## Macaca fascicularis ATP6V0D1 – V-type proton ATPase subunit

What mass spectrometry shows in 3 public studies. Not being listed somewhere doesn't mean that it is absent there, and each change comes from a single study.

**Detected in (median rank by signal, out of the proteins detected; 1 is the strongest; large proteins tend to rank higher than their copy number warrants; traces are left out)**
- cerebral cortex  #630 of 5300 (1 study)
- spinal cord  #1300 of 5200 (1 study)
- liver  #1900 of 4300 (1 study)

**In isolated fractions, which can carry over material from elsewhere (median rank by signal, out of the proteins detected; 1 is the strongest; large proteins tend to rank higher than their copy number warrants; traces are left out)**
- cerebral cortex, synaptosomes  #46 of 7900 (1 study)